== Mytilus galloprovincialis RRM domain-containing protein (MGAL_10B088761) ==

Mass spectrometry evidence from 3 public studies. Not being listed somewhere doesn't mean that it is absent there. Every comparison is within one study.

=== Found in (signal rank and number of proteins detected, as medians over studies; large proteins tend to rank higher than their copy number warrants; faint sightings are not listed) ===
gill — #330 of 3600 (1 study)
hemocytes — #320 of 1100 (1 study)
oocytes — #1000 of 2700 (1 study)